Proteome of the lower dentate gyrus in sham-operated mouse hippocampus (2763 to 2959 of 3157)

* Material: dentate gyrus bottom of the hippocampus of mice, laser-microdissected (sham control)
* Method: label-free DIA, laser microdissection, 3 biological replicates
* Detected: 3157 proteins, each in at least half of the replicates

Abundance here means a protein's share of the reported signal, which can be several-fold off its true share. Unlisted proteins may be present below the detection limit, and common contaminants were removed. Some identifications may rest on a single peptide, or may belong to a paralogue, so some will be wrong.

2763. Sparcl1 (SPARC-like protein 1) [P70663]	11 ppm
2764. Cog7 (Conserved oligomeric Golgi complex subunit 7) [Q3UM29]	11 ppm
2765. Pom121 (Nuclear envelope pore membrane protein POM 121) [Q8K3Z9]	11 ppm
2766. Rmnd1 (Required for meiotic nuclear division protein 1 homolog) [Q8CI78]	11 ppm
2767. Nolc1 (Nucleolar and coiled-body phosphoprotein 1) [E9Q5C9]	11 ppm, seen in 2 of 3
2768. Nudcd1 (NudC domain-containing protein 1) [Q6PIP5]	11 ppm, seen in 2 of 3
2769. Ero1a (ERO1-like protein alpha) [Q8R180]	11 ppm, seen in 2 of 3
2770. Syn3 (Synapsin-3) [Q8JZP2]	11 ppm, seen in 2 of 3
2771. Ppt1 (Palmitoyl-protein thioesterase 1) [O88531]	11 ppm, seen in 2 of 3
2772. Gcn1 (Stalled ribosome sensor GCN1) [E9PVA8]	11 ppm
2773. Emd (Emerin) [O08579]	11 ppm
2774. Dnajb2 (DnaJ homolog subfamily B member 2) [Q9QYI5]	11 ppm
2775. Igf1r (Insulin-like growth factor 1 receptor) [Q60751]	11 ppm
2776. Usp47 (Ubiquitin carboxyl-terminal hydrolase 47) [Q8BY87]	11 ppm, seen in 2 of 3
2777. Camsap2 (Calmodulin-regulated spectrin-associated protein 2) [Q8C1B1]	11 ppm
2778. Aip (AH receptor-interacting protein) [O08915]	11 ppm, seen in 2 of 3
2779. Acsl1 (Long-chain-fatty-acid--CoA ligase 1) [P41216]	11 ppm, seen in 2 of 3
2780. Dctn5 (Dynactin subunit 5) [Q9QZB9]	11 ppm
2781. Pick1 (PRKCA-binding protein) [Q62083]	11 ppm
2782. Pde4a (3',5'-cyclic-AMP phosphodiesterase 4A) [O89084]	11 ppm
2783. Mrpl54 (Large ribosomal subunit protein mL54) [Q9CPW3]	11 ppm
2784. Sec24a (Protein transport protein Sec24A) [Q3U2P1]	11 ppm, seen in 2 of 3
2785. Unc80 (Protein unc-80 homolog) [Q8BLN6]	11 ppm
2786. Usp10 (Ubiquitin carboxyl-terminal hydrolase 10) [P52479]	11 ppm, seen in 2 of 3
2787. Vps16 (Vacuolar protein sorting-associated protein 16 homolog) [Q920Q4]	10 ppm
2788. Wdr33 (pre-mRNA 3' end processing protein WDR33) [Q8K4P0]	10 ppm
2789. Map7d2 (MAP7 domain-containing protein 2) [A2AG50]	10 ppm
2790. Cpsf1 (Cleavage and polyadenylation specificity factor subunit 1) [Q9EPU4]	10 ppm
2791. Luc7l (Putative RNA-binding protein Luc7-like 1) [Q9CYI4]	10 ppm
2792. Rap2c (Ras-related protein Rap-2c) [Q8BU31]	10 ppm, seen in 2 of 3
2793. Inpp5f (Phosphatidylinositide phosphatase SAC2) [Q8CDA1]	10 ppm, seen in 2 of 3
2794. Timm44 (Mitochondrial import inner membrane translocase subunit TIM44) [O35857]	10 ppm
2795. Mapk8ip3 (C-Jun-amino-terminal kinase-interacting protein 3) [Q9ESN9]	10 ppm
2796. Stam (Signal transducing adapter molecule 1) [P70297]	10 ppm
2797. Grm7 (Metabotropic glutamate receptor 7) [Q68ED2]	10 ppm
2798. Arfgef2 (Brefeldin A-inhibited guanine nucleotide-exchange protein 2) [A2A5R2]	10 ppm
2799. Lzts3 (Leucine zipper putative tumor suppressor 3) [A2AHG0]	10 ppm
2800. Dhrs4 (Dehydrogenase/reductase SDR family member 4) [Q99LB2]	10 ppm
2801. Slc25a20 (Mitochondrial carnitine/acylcarnitine carrier protein) [Q9Z2Z6]	9.9 ppm, seen in 2 of 3
2802. Slc12a9 (Solute carrier family 12 member 9) [Q99MR3]	9.9 ppm
2803. Rap1gap2 (Rap1 GTPase-activating protein 2) [Q5SVL6]	9.9 ppm
2804. Washc5 (WASH complex subunit 5) [Q8C2E7]	9.9 ppm
2805. Nt5c3a (Cytosolic 5'-nucleotidase 3A) [Q9D020]	9.9 ppm, seen in 2 of 3
2806. Galnt17 (Polypeptide N-acetylgalactosaminyltransferase 17) [Q7TT15]	9.9 ppm
2807. Begain (Brain-enriched guanylate kinase-associated protein) [Q68EF6]	9.9 ppm
2808. Mon2 (Protein MON2 homolog) [Q80TL7]	9.8 ppm, seen in 2 of 3
2809. Gfpt1 (Glutamine--fructose-6-phosphate aminotransferase [isomerizing] 1) [P47856]	9.8 ppm, seen in 2 of 3
2810. Arl6ip1 (ADP-ribosylation factor-like protein 6-interacting protein 1) [Q9JKW0]	9.8 ppm
2811. Hace1 (E3 ubiquitin-protein ligase HACE1) [Q3U0D9]	9.7 ppm
2812. Setd3 (Actin-histidine N-methyltransferase) [Q91WC0]	9.7 ppm
2813. U2surp (U2 snRNP-associated SURP motif-containing protein) [Q6NV83]	9.6 ppm, seen in 2 of 3
2814. Arfgef3 (Brefeldin A-inhibited guanine nucleotide-exchange protein 3) [Q3UGY8]	9.6 ppm, seen in 2 of 3
2815. Lamtor3 (Ragulator complex protein LAMTOR3) [O88653]	9.6 ppm
2816. Thoc6 (THO complex subunit 6 homolog) [Q5U4D9]	9.6 ppm
2817. Ranbp2 (E3 SUMO-protein ligase RanBP2) [Q9ERU9]	9.6 ppm
2818. Aimp2 (Aminoacyl tRNA synthase complex-interacting multifunctional protein 2) [Q8R010]	9.6 ppm
2819. Osbpl2 (Oxysterol-binding protein-related protein 2) [Q8BX94]	9.5 ppm
2820. Scamp3 (Secretory carrier-associated membrane protein 3) [O35609]	9.5 ppm
2821. Tssc4 (U5 small nuclear ribonucleoprotein TSSC4) [Q9JHE7]	9.5 ppm, seen in 2 of 3
2822. Polr2b (DNA-directed RNA polymerase II subunit RPB2) [Q8CFI7]	9.4 ppm
2823. Lrrc8a (Volume-regulated anion channel subunit LRRC8A) [Q80WG5]	9.4 ppm
2824. Limd2 (LIM domain-containing protein 2) [Q8BGB5]	9.4 ppm
2825. Atrn (Attractin) [Q9WU60]	9.4 ppm
2826. Pdpk1 (3-phosphoinositide-dependent protein kinase 1) [Q9Z2A0]	9.3 ppm
2827. Dap3 (Small ribosomal subunit protein mS29) [Q9ER88]	9.3 ppm
2828. Aldh18a1 (Delta-1-pyrroline-5-carboxylate synthase) [Q9Z110]	9.2 ppm
2829. Pdzd8 (PDZ domain-containing protein 8) [B9EJ80]	9.2 ppm
2830. Ube3c (Ubiquitin-protein ligase E3C) [Q80U95]	9.2 ppm
2831. Ogfr (Opioid growth factor receptor) [Q99PG2]	9.2 ppm
2832. Yy1 (Transcriptional repressor protein YY1) [Q00899]	9.1 ppm, seen in 2 of 3
2833. Aqp4 (Aquaporin-4) [P55088]	9.1 ppm
2834. Cpsf3 (Cleavage and polyadenylation specificity factor subunit 3) [Q9QXK7]	9.1 ppm
2835. Taco1 (Translational activator of cytochrome c oxidase 1) [Q8K0Z7]	9.1 ppm
2836. Glipr2 (Golgi-associated plant pathogenesis-related protein 1) [Q9CYL5]	9.1 ppm
2837. Pelp1 (Proline-, glutamic acid- and leucine-rich protein 1) [Q9DBD5]	9.1 ppm
2838. Megf9 (Multiple epidermal growth factor-like domains protein 9) [Q8BH27]	9.1 ppm
2839. Cdc16 (Cell division cycle protein 16 homolog) [Q8R349]	9 ppm, seen in 2 of 3
2840. Prrc2a (Protein PRRC2A) [Q7TSC1]	9 ppm
2841. Cbx5 (Chromobox protein homolog 5) [Q61686]	9 ppm
2842. Fhl2 (Four and a half LIM domains protein 2) [O70433]	9 ppm, seen in 2 of 3
2843. Rabep1 (Rab GTPase-binding effector protein 1) [O35551]	9 ppm
2844. Ggact (Gamma-glutamylaminecyclotransferase) [Q923B0]	9 ppm
2845. Mrpl19 (Large ribosomal subunit protein bL19m) [Q9D338]	9 ppm, seen in 2 of 3
2846. Elp2 (Elongator complex protein 2) [Q91WG4]	9 ppm
2847. Mtmr12 (Myotubularin-related protein 12) [Q80TA6]	8.9 ppm
2848. Lrfn2 (Leucine-rich repeat and fibronectin type-III domain-containing protein 2) [Q80TG9]	8.9 ppm, seen in 2 of 3
2849. Trhde (Thyrotropin-releasing hormone-degrading ectoenzyme) [Q8K093]	8.9 ppm
2850. Gpsm1 (G-protein-signaling modulator 1) [Q6IR34]	8.9 ppm, seen in 2 of 3
2851. Mcee (Methylmalonyl-CoA epimerase, mitochondrial) [Q9D1I5]	8.9 ppm
2852. Vwa1 (von Willebrand factor A domain-containing protein 1) [Q8R2Z5]	8.9 ppm, seen in 2 of 3
2853. Rab11fip2 (Rab11 family-interacting protein 2) [G3XA57]	8.9 ppm
2854. Psmd12 (26S proteasome non-ATPase regulatory subunit 12) [Q9D8W5]	8.8 ppm, seen in 2 of 3
2855. Ahi1 (Jouberin) [Q8K3E5]	8.8 ppm, seen in 2 of 3
2856. Ptprf (Receptor-type tyrosine-protein phosphatase F) [A2A8L5]	8.7 ppm
2857. Tkfc (Triokinase/FMN cyclase) [Q8VC30]	8.7 ppm, seen in 2 of 3
2858. Clcn3 (H(+)/Cl(-) exchange transporter 3) [P51791]	8.7 ppm
2859. Gnb4 (Guanine nucleotide-binding protein subunit beta-4) [P29387]	8.7 ppm, seen in 2 of 3
2860. Ccdc85a (Coiled-coil domain-containing protein 85A) [Q5SP85]	8.7 ppm
2861. Ptprn2 (Receptor-type tyrosine-protein phosphatase N2) [P80560]	8.7 ppm
2862. Itm2b (Integral membrane protein 2B) [O89051]	8.7 ppm
2863. Prkaca (cAMP-dependent protein kinase catalytic subunit alpha) [P05132]	8.6 ppm, seen in 2 of 3
2864. Camk4 (Calcium/calmodulin-dependent protein kinase type IV) [P08414]	8.6 ppm, seen in 2 of 3
2865. Fnta (Protein farnesyltransferase/geranylgeranyltransferase type-1 subunit alpha) [Q61239]	8.6 ppm, seen in 2 of 3
2866. Fbxl15 (F-box/LRR-repeat protein 15) [Q91W61]	8.5 ppm, seen in 2 of 3
2867. Katnal1 (Katanin p60 ATPase-containing subunit A-like 1) [Q8K0T4]	8.5 ppm
2868. Tk2 (Thymidine kinase 2, mitochondrial) [Q9R088]	8.5 ppm, seen in 2 of 3
2869. Slc20a2 (Sodium-dependent phosphate transporter 2) [Q80UP8]	8.4 ppm, seen in 2 of 3
2870. Atg9a (Autophagy-related protein 9A) [Q68FE2]	8.4 ppm, seen in 2 of 3
2871. Hcfc1 (Host cell factor 1) [Q61191]	8.4 ppm
2872. Nmt2 (Glycylpeptide N-tetradecanoyltransferase 2) [O70311]	8.4 ppm
2873. Wdfy1 (WD repeat and FYVE domain-containing protein 1) [E9Q4P1]	8.4 ppm, seen in 2 of 3
2874. Vcpip1 (Deubiquitinating protein VCPIP1) [Q8CDG3]	8.4 ppm
2875. Pik3r4 (Phosphoinositide 3-kinase regulatory subunit 4) [Q8VD65]	8.3 ppm, seen in 2 of 3
2876. Smchd1 (Structural maintenance of chromosomes flexible hinge domain-containing protein 1) [Q6P5D8]	8.3 ppm, seen in 2 of 3
2877. Cdkl5 (Cyclin-dependent kinase-like 5) [Q3UTQ8]	8.3 ppm, seen in 2 of 3
2878. Rab15 (Ras-related protein Rab-15) [Q8K386]	8.3 ppm
2879. Pdcd4 (Programmed cell death protein 4) [Q61823]	8.3 ppm
2880. Dmd (Dystrophin) [P11531]	8.3 ppm
2881. Cetn1/Cetn2 (Centrin-1) [P41209]	8.3 ppm, seen in 2 of 3
2882. Tmem245 (Transmembrane protein 245) [B1AZA5]	8.2 ppm, seen in 2 of 3
2883. Specc1 (Cytospin-B) [Q5SXY1]	8.2 ppm, seen in 2 of 3
2884. Hacd2 (Very-long-chain (3R)-3-hydroxyacyl-CoA dehydratase 2) [Q9D3B1]	8.2 ppm, seen in 2 of 3
2885. Rhog (Rho-related GTP-binding protein RhoG) [P84096]	8.1 ppm
2886. Acss2 (Acetyl-coenzyme A synthetase, cytoplasmic) [Q9QXG4]	8.1 ppm
2887. Ogfrl1 (Opioid growth factor receptor-like protein 1) [Q8VE52]	8.1 ppm, seen in 2 of 3
2888. Reps1 (RalBP1-associated Eps domain-containing protein 1) [O54916]	8.1 ppm, seen in 2 of 3
2889. Mmaa (Methylmalonic aciduria type A homolog, mitochondrial) [Q8C7H1]	8.1 ppm
2890. Epha7 (Ephrin type-A receptor 7) [Q61772]	8.1 ppm
2891. Arhgap35 (Rho GTPase-activating protein 35) [Q91YM2]	8 ppm, seen in 2 of 3
2892. Acaa1a (3-ketoacyl-CoA thiolase A, peroxisomal) [Q921H8]	8 ppm
2893. Dcaf8 (DDB1- and CUL4-associated factor 8) [Q8N7N5]	8 ppm, seen in 2 of 3
2894. Rnf214 (RING finger protein 214) [Q8BFU3]	8 ppm
2895. Serpina3k (Serine protease inhibitor A3K) [P07759]	7.9 ppm
2896. Extl2 (Exostosin-like 2) [Q9ES89]	7.9 ppm, seen in 2 of 3
2897. Pkn1 (Serine/threonine-protein kinase N1) [P70268]	7.9 ppm, seen in 2 of 3
2898. Tra2b (Transformer-2 protein homolog beta) [P62996]	7.9 ppm
2899. Wdr44 (WD repeat-containing protein 44) [Q6NVE8]	7.9 ppm
2900. Gripap1 (GRIP1-associated protein 1) [Q8VD04]	7.8 ppm
2901. Hid1 (Protein HID1) [Q8R1F6]	7.8 ppm, seen in 2 of 3
2902. Wbp11 (WW domain-binding protein 11) [Q923D5]	7.8 ppm
2903. Hook3 (Protein Hook homolog 3) [Q8BUK6]	7.7 ppm, seen in 2 of 3
2904. Llgl1 (Lethal(2) giant larvae protein homolog 1) [Q80Y17]	7.7 ppm
2905. Mrpl41 (Large ribosomal subunit protein mL41) [Q9CQN7]	7.7 ppm
2906. Txnrd2 (Thioredoxin reductase 2, mitochondrial) [Q9JLT4]	7.7 ppm
2907. Rem2 (GTP-binding protein REM 2) [Q8VEL9]	7.7 ppm, seen in 2 of 3
2908. Isca1 (Iron-sulfur cluster assembly 1 homolog, mitochondrial) [Q9D924]	7.7 ppm, seen in 2 of 3
2909. Tsc2 (Tuberin) [Q61037]	7.6 ppm, seen in 2 of 3
2910. Nat8l (N-acetylaspartate synthetase) [Q3UGX3]	7.6 ppm, seen in 2 of 3
2911. Cpped1 (Serine/threonine-protein phosphatase CPPED1) [Q8BFS6]	7.6 ppm
2912. Lrrc20 (Leucine-rich repeat-containing protein 20) [Q8CI70]	7.5 ppm, seen in 2 of 3
2913. Polr2c (DNA-directed RNA polymerase II subunit RPB3) [P97760]	7.5 ppm
2914. Slc22a23 (Solute carrier family 22 member 23) [Q3UHH2]	7.4 ppm, seen in 2 of 3
2915. Plekha1 (Pleckstrin homology domain-containing family A member 1) [Q8BUL6]	7.4 ppm
2916. Bag4 (BAG family molecular chaperone regulator 4) [Q8CI61]	7.4 ppm, seen in 2 of 3
2917. Fdxr (NADPH:adrenodoxin oxidoreductase, mitochondrial) [Q61578]	7.4 ppm
2918. Dgke (Diacylglycerol kinase epsilon) [Q9R1C6]	7.3 ppm, seen in 2 of 3
2919. Tmem121b (Transmembrane protein 121B) [Q99MX7]	7.3 ppm
2920. Rin1 (Ras and Rab interactor 1) [Q921Q7]	7.3 ppm
2921. Lcp1 (Plastin-2) [Q61233]	7.3 ppm
2922. Slc6a9 (Sodium- and chloride-dependent glycine transporter 1) [P28571]	7.3 ppm, seen in 2 of 3
2923. Paxbp1 (PAX3- and PAX7-binding protein 1) [P58501]	7.2 ppm, seen in 2 of 3
2924. Csnk2b (Casein kinase II subunit beta) [P67871]	7.2 ppm
2925. Ktn1 (Kinectin) [Q61595]	7.2 ppm
2926. Necap2 (Adaptin ear-binding coat-associated protein 2) [Q9D1J1]	7.1 ppm, seen in 2 of 3
2927. Lsm7 (U6 snRNA-associated Sm-like protein LSm7) [Q9CQQ8]	7.1 ppm
2928. Letmd1 (LETM1 domain-containing protein 1) [Q924L1]	7.1 ppm, seen in 2 of 3
2929. Lpcat1 (Lysophosphatidylcholine acyltransferase 1) [Q3TFD2]	7 ppm, seen in 2 of 3
2930. Abcf3 (ATP-binding cassette sub-family F member 3) [Q8K268]	7 ppm
2931. Rftn2 (Raftlin-2) [Q8CHX7]	7 ppm
2932. Tamalin (General receptor for phosphoinositides 1-associated scaffold protein) [Q9JJA9]	7 ppm, seen in 2 of 3
2933. Uba6 (Ubiquitin-like modifier-activating enzyme 6) [Q8C7R4]	7 ppm, seen in 2 of 3
2934. Nid2 (Nidogen-2) [O88322]	7 ppm, seen in 2 of 3
2935. Babam2 (BRISC and BRCA1-A complex member 2) [Q8K3W0]	6.9 ppm, seen in 2 of 3
2936. Slc39a10 (Zinc transporter ZIP10) [Q6P5F6]	6.9 ppm
2937. Ctnna1 (Catenin alpha-1) [P26231]	6.9 ppm
2938. Sec62 (Translocation protein SEC62) [Q8BU14]	6.9 ppm
2939. Htra2 (Serine protease HTRA2, mitochondrial) [Q9JIY5]	6.9 ppm, seen in 2 of 3
2940. Fdps (Farnesyl pyrophosphate synthase) [Q920E5]	6.8 ppm
2941. Cuedc2 (CUE domain-containing protein 2) [Q9CXX9]	6.8 ppm, seen in 2 of 3
2942. Nrp1 (Neuropilin-1) [P97333]	6.7 ppm
2943. Gdpd1 (Lysophospholipase D GDPD1) [Q9CRY7]	6.7 ppm
2944. Ptprg (Receptor-type tyrosine-protein phosphatase gamma) [Q05909]	6.7 ppm, seen in 2 of 3
2945. Slc30a9 (Proton-coupled zinc antiporter SLC30A9, mitochondrial) [Q5IRJ6]	6.7 ppm, seen in 2 of 3
2946. Mpp3 (MAGUK p55 subfamily member 3) [O88910]	6.6 ppm
2947. Zer1 (Protein zer-1 homolog) [Q80ZJ6]	6.6 ppm
2948. Slc20a1 (Sodium-dependent phosphate transporter 1) [Q61609]	6.6 ppm, seen in 2 of 3
2949. Ppp1r12c (Protein phosphatase 1 regulatory subunit 12C) [Q3UMT1]	6.5 ppm
2950. Chgb (Secretogranin-1) [P16014]	6.5 ppm
2951. Bcar1 (Breast cancer anti-estrogen resistance protein 1) [Q61140]	6.5 ppm, seen in 2 of 3
2952. Aspa (Aspartoacylase) [Q8R3P0]	6.5 ppm, seen in 2 of 3
2953. Mycbp2 (E3 ubiquitin-protein ligase MYCBP2) [Q7TPH6]	6.4 ppm
2954. Nup98 (Nuclear pore complex protein Nup98-Nup96) [Q6PFD9]	6.4 ppm
2955. Mrpl2 (Large ribosomal subunit protein uL2m) [Q9D773]	6.4 ppm, seen in 2 of 3
2956. Nos1ap (Carboxyl-terminal PDZ ligand of neuronal nitric oxide synthase protein) [Q9D3A8]	6.4 ppm
2957. Plxna1 (Plexin-A1) [P70206]	6.4 ppm
2958. Jpt1 (Jupiter microtubule associated homolog 1) [P97825]	6.4 ppm, seen in 2 of 3
2959. Tmem160 (Transmembrane protein 160) [Q9D938]	6.3 ppm, seen in 2 of 3